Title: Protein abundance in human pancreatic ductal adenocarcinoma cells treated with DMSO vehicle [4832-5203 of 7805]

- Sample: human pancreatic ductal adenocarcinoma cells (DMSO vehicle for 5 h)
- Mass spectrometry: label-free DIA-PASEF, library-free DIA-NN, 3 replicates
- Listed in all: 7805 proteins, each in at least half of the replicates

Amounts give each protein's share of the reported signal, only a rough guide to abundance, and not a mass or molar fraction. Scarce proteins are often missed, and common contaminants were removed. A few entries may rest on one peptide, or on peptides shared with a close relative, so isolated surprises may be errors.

gene	protein id	description	amount (ppm)
ABR	Q12979	Active breakpoint cluster region-related protein	14
MAFG	O15525	Transcription factor MafG	14
NR2C2	P49116	Nuclear receptor subfamily 2 group C member 2	14
IDH3G	P51553	Isocitrate dehydrogenase [NAD] subunit gamma, mitochondrial	14
DCPS	Q96C86	m7GpppX diphosphatase	14
MIS18BP1	Q6P0N0	Mis18-binding protein 1	14
DMAC2	Q9NW81	Distal membrane-arm assembly complex protein 2	14
THYN1	Q9P016	Thymocyte nuclear protein 1	14
CENPS	Q8N2Z9	Centromere protein S	14
CD59	P13987	CD59 glycoprotein	14
DHRS4	Q9BTZ2	Dehydrogenase/reductase SDR family member 4	14
SNRPN	P63162	Small nuclear ribonucleoprotein-associated protein N	14
CLASRP	Q8N2M8	CLK4-associating serine/arginine rich protein	14
PBX2	P40425	Pre-B-cell leukemia transcription factor 2	14
MORF4L1	Q9UBU8	Mortality factor 4-like protein 1	14
TTC13	Q8NBP0	Tetratricopeptide repeat protein 13	14
GPC1	P35052	Glypican-1	14
HSP90AB3P	Q58FF7	Putative heat shock protein HSP 90-beta-3	14
PMM1	Q92871	Phosphomannomutase 1	14
DENND5B	Q6ZUT9	DENN domain-containing protein 5B	14
DSTYK	Q6XUX3	Dual serine/threonine and tyrosine protein kinase	14
NSD2	O96028	Histone-lysine N-methyltransferase NSD2	14
CWC22	Q9HCG8	Pre-mRNA-splicing factor CWC22 homolog	14
PHKA2	P46019	Phosphorylase b kinase regulatory subunit alpha, liver isoform	14
USP32	Q8NFA0	Ubiquitin carboxyl-terminal hydrolase 32	14
RALGAPA1	Q6GYQ0	Ral GTPase-activating protein subunit alpha-1	14
C11orf68	Q9H3H3	UPF0696 protein C11orf68	14
LHX1/LHX5	P48742	LIM/homeobox protein Lhx1	14
AFTPH	Q6ULP2	Aftiphilin	14
PHLPP1	O60346	PH domain leucine-rich repeat-containing protein phosphatase 1	14
SLC25A52	Q3SY17	Mitochondrial nicotinamide adenine dinucleotide transporter SLC25A52	13
ASAP1	Q9ULH1	Arf-GAP with SH3 domain, ANK repeat and PH domain-containing protein 1	13
STON1	Q9Y6Q2	Stonin-1	13
PRXL2B	Q8TBF2	Prostamide/prostaglandin F synthase	13
ARL5A	Q9Y689	ADP-ribosylation factor-like protein 5A	13
EDRF1	Q3B7T1	Erythroid differentiation-related factor 1	13
TGFBRAP1	Q8WUH2	Transforming growth factor-beta receptor-associated protein 1	13
PI4KB	Q9UBF8	Phosphatidylinositol 4-kinase beta	13
RNPC3	Q96LT9	RNA-binding region-containing protein 3	13
FAM120C	Q9NX05	Constitutive coactivator of PPAR-gamma-like protein 2	13
FAM120B	Q96EK7	Constitutive coactivator of peroxisome proliferator-activated receptor gamma	13
ZDHHC5	Q9C0B5	Palmitoyltransferase ZDHHC5	13
CRYZL1	O95825	Quinone oxidoreductase-like protein 1	13
CEP55	Q53EZ4	Centrosomal protein of 55 kDa	13
IFT22	Q9H7X7	Intraflagellar transport protein 22 homolog	13
SUOX	P51687	Sulfite oxidase, mitochondrial	13
SLC45A1	Q9Y2W3	Proton-associated sugar transporter A	13
VPS13C	Q709C8	Intermembrane lipid transfer protein VPS13C	13
RCOR3	Q9P2K3	REST corepressor 3	13
SLC35E1	Q96K37	Solute carrier family 35 member E1	13
USP22	Q9UPT9	Ubiquitin carboxyl-terminal hydrolase 22	13
DHX32	Q7L7V1	Putative pre-mRNA-splicing factor ATP-dependent RNA helicase DHX32	13
CHPF2	Q9P2E5	Chondroitin sulfate glucuronyltransferase	13
PPP2R1B	P30154	Serine/threonine-protein phosphatase 2A 65 kDa regulatory subunit A beta isoform	13
IGSF8	Q969P0	Immunoglobulin superfamily member 8	13
L3MBTL3	Q96JM7	Lethal(3)malignant brain tumor-like protein 3	13
AP4B1	Q9Y6B7	AP-4 complex subunit beta-1	13
DDHD2	O94830	Triacylglycerol hydrolase DDHD2	13
CCNY	Q8ND76	Cyclin-Y	13
SNX11	Q9Y5W9	Sorting nexin-11	13
UTP14C	Q5TAP6	U3 small nucleolar RNA-associated protein 14 homolog C	13
RBKS	Q9H477	Ribokinase	13
RNASEH1	O60930	Ribonuclease H1	13
URM1	Q9BTM9	Ubiquitin-related modifier 1	13
MSANTD2	Q6P1R3	Myb/SANT-like DNA-binding domain-containing protein 2	13
UQCC1	Q9NVA1	Ubiquinol-cytochrome c reductase complex assembly factor 1	13
DNAJC15	Q9Y5T4	DnaJ homolog subfamily C member 15	13
PAPOLG	Q9BWT3	Poly(A) polymerase gamma	13
GPX1	P07203	Glutathione peroxidase 1	13
ESS2	Q96DF8	Splicing factor ESS-2 homolog	13
ZNF24	P17028	Zinc finger protein 24	13
TRIM14	Q14142	Tripartite motif-containing protein 14	13
FAM234A	Q9H0X4	Protein FAM234A	13
TNIP1	Q15025	TNFAIP3-interacting protein 1	13
E2F4	Q16254	Transcription factor E2F4	13
MSMO1	Q15800	Methylsterol monooxygenase 1	13
MTCL2	O94964	Microtubule cross-linking factor 2	13
MGA	Q8IWI9	MAX gene-associated protein	13
EAPP	Q56P03	E2F-associated phosphoprotein	13
SEZ6L2	Q6UXD5	Seizure 6-like protein 2	13
JADE2	Q9NQC1	E3 ubiquitin-protein ligase Jade-2	13
AMMECR1	Q9Y4X0	Nuclear protein AMMECR1	13
METTL3	Q86U44	N(6)-adenosine-methyltransferase catalytic subunit METTL3	13
CADM2	Q8N3J6	Cell adhesion molecule 2	13
RBM45	Q8IUH3	RNA-binding protein 45	13
GET1	O00258	Guided entry of tail-anchored proteins factor 1	13
TMED3	Q9Y3Q3	Transmembrane emp24 domain-containing protein 3	13
ECT2	Q9H8V3	Protein ECT2	13
HIRIP3	Q9BW71	HIRA-interacting protein 3	13
TAF3	Q5VWG9	Transcription initiation factor TFIID subunit 3	13
MED30	Q96HR3	Mediator of RNA polymerase II transcription subunit 30	13
CCNL1	Q9UK58	Cyclin-L1	13
SLC39A6	Q13433	Zinc transporter ZIP6	13
TAMM41	Q96BW9	Phosphatidate cytidylyltransferase, mitochondrial	13
DNAJC1	Q96KC8	DnaJ homolog subfamily C member 1	13
SCAI	Q8N9R8	Protein SCAI	13
TRIM24	O15164	Transcription intermediary factor 1-alpha	13
BECN1	Q14457	Beclin-1	13
ANKMY2	Q8IV38	Ankyrin repeat and MYND domain-containing protein 2	13
SIDT2	Q8NBJ9	SID1 transmembrane family member 2	13
MMAA	Q8IVH4	Methylmalonic aciduria type A protein, mitochondrial	13
RTEL1	Q9NZ71	Regulator of telomere elongation helicase 1	13
KCTD9	Q7L273	BTB/POZ domain-containing protein KCTD9	13
KCTD3	Q9Y597	BTB/POZ domain-containing protein KCTD3	13
ERF	P50548	ETS domain-containing transcription factor ERF	13
LONRF2	Q1L5Z9	LON peptidase N-terminal domain and RING finger protein 2	13
RAB6D/RAB6C	Q53S08	Ras-related protein Rab-6D	13
PISD	Q9UG56	Phosphatidylserine decarboxylase proenzyme, mitochondrial	13
TSC22D4	Q9Y3Q8	TSC22 domain family protein 4	13
DTNB	O60941	Dystrobrevin beta	13
HECTD4	Q9Y4D8	Probable E3 ubiquitin-protein ligase HECTD4	13
CCDC25	Q86WR0	Coiled-coil domain-containing protein 25	13
ITPA	Q9BY32	Inosine triphosphate pyrophosphatase	13
FSAF1	Q8NDD1	40S small subunit processome assembly factor 1	13
GTF2IRD1	Q9UHL9	General transcription factor II-I repeat domain-containing protein 1	13
PPIL2	Q13356	RING-type E3 ubiquitin-protein ligase PPIL2	13
WDR89	Q96FK6	WD repeat-containing protein 89	13
TMCO4	Q5TGY1	Transmembrane and coiled-coil domain-containing protein 4	13
HJURP	Q8NCD3	Holliday junction recognition protein	13
TIMM29	Q9BSF4	Mitochondrial import inner membrane translocase subunit Tim29	13
C3orf38	Q5JPI3	Uncharacterized protein C3orf38	13
ZER1	Q7Z7L7	Protein zer-1 homolog	13
COL4A2	P08572	Collagen alpha-2(IV) chain	13
HYPK	Q9NX55	Huntingtin-interacting protein K	13
LSM11	P83369	U7 snRNA-associated Sm-like protein LSm11	13
KIF1B	O60333	Kinesin-like protein KIF1B	13
NDST1	P52848	Bifunctional heparan sulfate N-deacetylase/N-sulfotransferase 1	13
POLR3B	Q9NW08	DNA-directed RNA polymerase III subunit RPC2	13
NUDT6	P53370	Nucleoside diphosphate-linked moiety X motif 6	13
TRIM65	Q6PJ69	E3 ubiquitin-protein ligase TRIM65	13
EPN1	Q9Y6I3	Epsin-1	13
PRUNE1	Q86TP1	Exopolyphosphatase PRUNE1	13
RALBP1	Q15311	RalA-binding protein 1	13
NUDT14	O95848	Uridine diphosphate glucose pyrophosphatase NUDT14	13
GDAP1	Q8TB36	Ganglioside-induced differentiation-associated protein 1	13
LMF1	Q96S06	Lipase maturation factor 1	13
SPINDOC	Q9BUA3	Spindlin interactor and repressor of chromatin-binding protein	13
MTHFR	P42898	Methylenetetrahydrofolate reductase (NADPH)	13
RPS6KA1	Q15418	Ribosomal protein S6 kinase alpha-1	13
NDUFAB1	O14561	Acyl carrier protein, mitochondrial	13
COMTD1	Q86VU5	Catechol O-methyltransferase domain-containing protein 1	13
CUX1	P39880	Homeobox protein cut-like 1	13
SPG11	Q96JI7	Spatacsin	13
SQLE	Q14534	Squalene monooxygenase	13
FTSJ1	Q9UET6	tRNA (cytidine(32)/guanosine(34)-2'-O)-methyltransferase	13
TRMT61B	Q9BVS5	tRNA (adenine(58)-N(1))-methyltransferase, mitochondrial	13
TTF1	Q15361	Transcription termination factor 1	13
UIMC1	Q96RL1	BRCA1-A complex subunit RAP80	13
EMC9	Q9Y3B6	ER membrane protein complex subunit 9	13
EXOG	Q9Y2C4	Nuclease EXOG, mitochondrial	13
SPRY1	O43609	Protein sprouty homolog 1	13
CLK2	P49760	Dual specificity protein kinase CLK2	13
UBE2E1	P51965	Ubiquitin-conjugating enzyme E2 E1	13
ITPR1	Q14643	Inositol 1,4,5-trisphosphate-gated calcium channel ITPR1	13
VPS52	Q8N1B4	Vacuolar protein sorting-associated protein 52 homolog	13
ARHGAP27	Q6ZUM4	Rho GTPase-activating protein 27	13
CIRBP	Q14011	Cold-inducible RNA-binding protein	13
ZMYND11	Q15326	Zinc finger MYND domain-containing protein 11	13
RFLNB	Q8N5W9	Refilin-B	13
MAP3K2	Q9Y2U5	Mitogen-activated protein kinase kinase kinase 2	13
RNF170	Q96K19	E3 ubiquitin-protein ligase RNF170	13
ATG2B	Q96BY7	Autophagy-related protein 2 homolog B	13
ITFG2	Q969R8	KICSTOR complex protein ITFG2	13
TYK2	P29597	Non-receptor tyrosine-protein kinase TYK2	13
TAF5L	O75529	TAF5-like RNA polymerase II p300/CBP-associated factor-associated factor 65 kDa subunit 5L	13
ZCCHC3	Q9NUD5	Zinc finger CCHC domain-containing protein 3	13
PRDM10	Q9NQV6	PR domain zinc finger protein 10	13
NSMCE3	Q96MG7	Non-structural maintenance of chromosomes element 3 homolog	13
TOR2A	Q5JU69	Torsin-2A	13
MYL4	P12829	Myosin light chain 4	13
CIAO3	Q9H6Q4	Cytosolic iron-sulfur assembly component 3	13
SLC25A20	O43772	Mitochondrial carnitine/acylcarnitine carrier protein	13
DGKE	P52429	Diacylglycerol kinase epsilon	12
BLOC1S5	Q8TDH9	Biogenesis of lysosome-related organelles complex 1 subunit 5	12
ABHD4	Q8TB40	(Lyso)-N-acylphosphatidylethanolamine lipase	12
FBXO4	Q9UKT5	F-box only protein 4	12
PANK1	Q8TE04	Pantothenate kinase 1	12
PCF11	O94913	Pre-mRNA cleavage complex 2 protein Pcf11	12
PRKACA	P17612	cAMP-dependent protein kinase catalytic subunit alpha	12
DCAF11	Q8TEB1	DDB1- and CUL4-associated factor 11	12
HSCB	Q8IWL3	Iron-sulfur cluster co-chaperone protein HscB	12
AP3M2	P53677	AP-3 complex subunit mu-2	12
EEF1AKMT1	Q8WVE0	EEF1A lysine methyltransferase 1	12
MCEE	Q96PE7	Methylmalonyl-CoA epimerase, mitochondrial	12
BRD1	O95696	Bromodomain-containing protein 1	12
NCBP2AS2	Q69YL0	Protein NCBP2AS2	12
CKAP2	Q8WWK9	Cytoskeleton-associated protein 2	12
RSPRY1	Q96DX4	RING finger and SPRY domain-containing protein 1	12
NEDD1	Q8NHV4	Protein NEDD1	12
REL	Q04864	Proto-oncogene c-Rel	12
NFXL1	Q6ZNB6	NF-X1-type zinc finger protein NFXL1	12
TNRC6A	Q8NDV7	Trinucleotide repeat-containing gene 6A protein	12
ANKS1A	Q92625	Ankyrin repeat and SAM domain-containing protein 1A	12
CELSR1	Q9NYQ6	Cadherin EGF LAG seven-pass G-type receptor 1	12
ADARB1	P78563	Double-stranded RNA-specific editase 1	12
TGIF1	Q15583	Homeobox protein TGIF1	12
ZBTB11	O95625	Zinc finger and BTB domain-containing protein 11	12
SNUPN	O95149	Snurportin-1	12
RNF149	Q8NC42	E3 ubiquitin-protein ligase RNF149	12
KLHL36	Q8N4N3	Kelch-like protein 36	12
SEPHS2	Q99611	Selenide, water dikinase 2	12
CBR4	Q8N4T8	3-oxoacyl-[acyl-carrier-protein] reductase	12
PPP1R8	Q12972	Nuclear inhibitor of protein phosphatase 1	12
NAAA	Q02083	N-acylethanolamine-hydrolyzing acid amidase	12
RALGPS2	Q86X27	Ras-specific guanine nucleotide-releasing factor RalGPS2	12
ZNF593	O00488	Zinc finger protein 593	12
PDLIM1	O00151	PDZ and LIM domain protein 1	12
ZC2HC1A	Q96GY0	Zinc finger C2HC domain-containing protein 1A	12
GTF2A1	P52655	Transcription initiation factor IIA subunit 1	12
FAM171A2	A8MVW0	Protein FAM171A2	12
GON4L	Q3T8J9	GON-4-like protein	12
SCAP	Q12770	Sterol regulatory element-binding protein cleavage-activating protein	12
ABLIM1	O14639	Actin-binding LIM protein 1	12
CLCN5	P51795	H(+)/Cl(-) exchange transporter 5	12
METTL26	Q96S19	Methyltransferase-like 26	12
CDH5	P33151	Cadherin-5	12
RECQL5	O94762	ATP-dependent DNA helicase Q5	12
ZCRB1	Q8TBF4	Zinc finger CCHC-type and RNA-binding motif-containing protein 1	12
ZFYVE1	Q9HBF4	Zinc finger FYVE domain-containing protein 1	12
CLK1	P49759	Dual specificity protein kinase CLK1	12
DTL	Q9NZJ0	Denticleless protein homolog	12
KCTD18	Q6PI47	BTB/POZ domain-containing protein KCTD18	12
SIAE	Q9HAT2	Sialate O-acetylesterase	12
ACAD8	Q9UKU7	Isobutyryl-CoA dehydrogenase, mitochondrial	12
NFIB	O00712	Nuclear factor 1 B-type	12
CDR2L	Q86X02	Cerebellar degeneration-related protein 2-like	12
CKS2	P33552	Cyclin-dependent kinases regulatory subunit 2	12
ZFPL1	O95159	Zinc finger protein-like 1	12
RAD54L2	Q9Y4B4	Helicase ARIP4	12
ZDHHC13	Q8IUH4	Palmitoyltransferase ZDHHC13	12
LIN9	Q5TKA1	Protein lin-9 homolog	12
DYRK1A	Q13627	Dual specificity tyrosine-phosphorylation-regulated kinase 1A	12
DNAJB14	Q8TBM8	DnaJ homolog subfamily B member 14	12
KIF13B	Q9NQT8	Kinesin-like protein KIF13B	12
GPN3	Q9UHW5	GPN-loop GTPase 3	12
PNPLA8	Q9NP80	Calcium-independent phospholipase A2-gamma	12
RTTN	Q86VV8	Rotatin	12
ARAP1	Q96P48	Arf-GAP with Rho-GAP domain, ANK repeat and PH domain-containing protein 1	12
CHPF	Q8IZ52	Chondroitin sulfate synthase 2	12
TMEM161A	Q9NX61	Transmembrane protein 161A	12
SIRT2	Q8IXJ6	NAD-dependent protein deacetylase sirtuin-2	12
TARBP1	Q13395	tRNA (guanosine(18)-2'-O)-methyltransferase TARBP1	12
GRK6	P43250	G protein-coupled receptor kinase 6	12
PRORP	O15091	Mitochondrial ribonuclease P catalytic subunit	12
ZYG11B	Q9C0D3	Protein zyg-11 homolog B	12
POLR2J	P52435	DNA-directed RNA polymerase II subunit RPB11-a	12
SEPTIN4	O43236	Septin-4	12
KIF1C	O43896	Kinesin-like protein KIF1C	12
APPL2	Q8NEU8	DCC-interacting protein 13-beta	12
SHROOM1	Q2M3G4	Protein Shroom1	12
PDZD8	Q8NEN9	PDZ domain-containing protein 8	12
KLHL7	Q8IXQ5	Kelch-like protein 7	12
PLEKHF2	Q9H8W4	Pleckstrin homology domain-containing family F member 2	12
PEX6	Q13608	Peroxisomal ATPase PEX6	12
ACTR8	Q9H981	Actin-related protein 8	12
TAF6L	Q9Y6J9	TAF6-like RNA polymerase II p300/CBP-associated factor-associated factor 65 kDa subunit 6L	12
ICOSLG	O75144	ICOS ligand	12
RPA3	P35244	Replication protein A 14 kDa subunit	12
SKI	P12755	Ski oncogene	12
MBNL2	Q5VZF2	Muscleblind-like protein 2	12
MIF4GD	A9UHW6	MIF4G domain-containing protein	12
ARNT	P27540	Aryl hydrocarbon receptor nuclear translocator	12
SLC12A6	Q9UHW9	Solute carrier family 12 member 6	12
CARD16	Q5EG05	Caspase recruitment domain-containing protein 16	12
OSTF1	Q92882	Osteoclast-stimulating factor 1	12
UBR1	Q8IWV7	E3 ubiquitin-protein ligase UBR1	12
CDAN1	Q8IWY9	Codanin-1	12
RACGAP1	Q9H0H5	Rac GTPase-activating protein 1	12
TIMP2	P16035	Metalloproteinase inhibitor 2	12
GSDME	O60443	Gasdermin-E	12
STYX	Q8WUJ0	Serine/threonine/tyrosine-interacting protein	12
ATM	Q13315	Serine-protein kinase ATM	12
ZNF91	Q05481	Zinc finger protein 91	12
KLHL42	Q9P2K6	Kelch-like protein 42	12
KIF9	Q9HAQ2	Kinesin-like protein KIF9	12
ATP6V0A2	Q9Y487	V-type proton ATPase 116 kDa subunit a 2	12
CRBN	Q96SW2	Protein cereblon	12
KLHL18	O94889	Kelch-like protein 18	12
IFT122	Q9HBG6	Intraflagellar transport protein 122 homolog	12
PARP2	Q9UGN5	Poly [ADP-ribose] polymerase 2	12
SH3BP4	Q9P0V3	SH3 domain-binding protein 4	12
SHKBP1	Q8TBC3	SH3KBP1-binding protein 1	12
TAF1C	Q15572	TATA box-binding protein-associated factor RNA polymerase I subunit C	12
PHYHIP	Q92561	Phytanoyl-CoA hydroxylase-interacting protein	12
TRIM5	Q9C035	Tripartite motif-containing protein 5	12
ERGIC2	Q96RQ1	Endoplasmic reticulum-Golgi intermediate compartment protein 2	12
TMEM63A	O94886	Mechanosensitive cation channel TMEM63A	12
CYBC1	Q9BQA9	Cytochrome b-245 chaperone 1	12
ACYP2	P14621	Acylphosphatase-2	12
YY1	P25490	Transcriptional repressor protein YY1	12
SLC30A7	Q8NEW0	Zinc transporter 7	12
FMNL3	Q8IVF7	Formin-like protein 3	12
PML	P29590	Protein PML	12
AGRN	O00468	Agrin	12
RIPK2	O43353	Receptor-interacting serine/threonine-protein kinase 2	12
ENDOD1	O94919	Endonuclease domain-containing 1 protein	12
CCDC88A	Q3V6T2	Girdin	12
SYNM	O15061	Synemin	12
SNX15	Q9NRS6	Sorting nexin-15	12
UQCC5	Q8WVI0	Ubiquinol-cytochrome c reductase complex assembly factor 5	12
ABHD17B	Q5VST6	Alpha/beta hydrolase domain-containing protein 17B	12
DIRAS1	O95057	GTP-binding protein Di-Ras1	12
SPIRE1	Q08AE8	Protein spire homolog 1	12
ARFRP1	Q13795	ADP-ribosylation factor-related protein 1	12
DNMT3A	Q9Y6K1	DNA (cytosine-5)-methyltransferase 3A	12
SCD5	Q86SK9	Stearoyl-CoA desaturase 5	12
PLEKHM2	Q8IWE5	Pleckstrin homology domain-containing family M member 2	12
ATG12	O94817	Ubiquitin-like protein ATG12	12
POMGNT1	Q8WZA1	Protein O-linked-mannose beta-1,2-N-acetylglucosaminyltransferase 1	12
GIGYF1	O75420	GRB10-interacting GYF protein 1	12
FEZ2	Q9UHY8	Fasciculation and elongation protein zeta-2	12
GGNBP2	Q9H3C7	Gametogenetin-binding protein 2	12
MTMR9	Q96QG7	Myotubularin-related protein 9	12
RGL2	O15211	Ral guanine nucleotide dissociation stimulator-like 2	12
PARP14	Q460N5	Protein mono-ADP-ribosyltransferase PARP14	12
PARP16	Q8N5Y8	Protein mono-ADP-ribosyltransferase PARP16	12
THTPA	Q9BU02	Thiamine-triphosphatase	12
HDAC3	O15379	Histone deacetylase 3	12
BHLHE41	Q9C0J9	Class E basic helix-loop-helix protein 41	12
ZNF609	O15014	Zinc finger protein 609	12
MICALL1	Q8N3F8	MICAL-like protein 1	12
MED15	Q96RN5	Mediator of RNA polymerase II transcription subunit 15	12
AMOTL2	Q9Y2J4	Angiomotin-like protein 2	12
BANP	Q8N9N5	Protein BANP	12
SEPSECS	Q9HD40	O-phosphoseryl-tRNA(Sec) selenium transferase	12
GNPDA2	Q8TDQ7	Glucosamine-6-phosphate deaminase 2	12
PRPF18	Q99633	Pre-mRNA-splicing factor 18	12
ATF6B	Q99941	Cyclic AMP-dependent transcription factor ATF-6 beta	12
TBC1D2	Q9BYX2	TBC1 domain family member 2A	12
LIAS	O43766	Lipoyl synthase, mitochondrial	12
MAF1	Q9H063	Repressor of RNA polymerase III transcription MAF1 homolog	12
MT-CYB	P00156	Cytochrome b	12
CRIPT	Q9P021	Cysteine-rich PDZ-binding protein	12
NCKIPSD	Q9NZQ3	NCK-interacting protein with SH3 domain	12
SLU7	O95391	Pre-mRNA-splicing factor SLU7	12
DEGS1	O15121	Sphingolipid delta(4)-desaturase DES1	12
POMGNT2	Q8NAT1	Protein O-linked-mannose beta-1,4-N-acetylglucosaminyltransferase 2	12
MFSD3	Q96ES6	Major facilitator superfamily domain-containing protein 3	11
TBC1D31	Q96DN5	TBC1 domain family member 31	11
CASZ1	Q86V15	Zinc finger protein castor homolog 1	11
WDCP	Q9H6R7	WD repeat and coiled-coil-containing protein	11
OSBPL1A	Q9BXW6	Oxysterol-binding protein-related protein 1	11
BAK1	Q16611	Bcl-2 homologous antagonist/killer	11
PWWP2A	Q96N64	PWWP domain-containing protein 2A	11
ORMDL3	Q8N138	ORM1-like protein 3	11
ERICH1	Q86X53	Glutamate-rich protein 1	11
EP400	Q96L91	E1A-binding protein p400	11
HYCC1	Q9BYI3	Hyccin	11
SNX14	Q9Y5W7	Sorting nexin-14	11
DOCK6	Q96HP0	Dedicator of cytokinesis protein 6	11
RB1CC1	Q8TDY2	RB1-inducible coiled-coil protein 1	11
KAT8	Q9H7Z6	Histone acetyltransferase KAT8	11
SP110	Q9HB58	Sp110 nuclear body protein	11
BLOC1S4	Q9NUP1	Biogenesis of lysosome-related organelles complex 1 subunit 4	11
CYBA	P13498	Cytochrome b-245 light chain	11
ZBTB10	Q96DT7	Zinc finger and BTB domain-containing protein 10	11
TUBB8B	A6NNZ2	Tubulin beta 8B	11
IQSEC1	Q6DN90	IQ motif and SEC7 domain-containing protein 1	11
KIAA2013	Q8IYS2	Uncharacterized protein KIAA2013	11
HELZ	P42694	Probable helicase with zinc finger domain	11
FAAP100	Q0VG06	Fanconi anemia core complex-associated protein 100	11
GLT8D1	Q68CQ7	Glycosyltransferase 8 domain-containing protein 1	11
TMEM131	Q92545	Transmembrane protein 131	11
FUCA1	P04066	Tissue alpha-L-fucosidase	11
RAB3A	P20336	Ras-related protein Rab-3A	11
LRCH1	Q9Y2L9	Leucine-rich repeat and calponin homology domain-containing protein 1	11
CRELD2	Q6UXH1	Protein disulfide isomerase CRELD2	11
BLTP3B	A0JNW5	Bridge-like lipid transfer protein family member 3B	11
MRPS24	Q96EL2	Small ribosomal subunit protein uS3m	11
HPS3	Q969F9	BLOC-2 complex member HPS3	11
AMBRA1	Q9C0C7	Activating molecule in BECN1-regulated autophagy protein 1	11
MT-ND5	P03915	NADH-ubiquinone oxidoreductase chain 5	11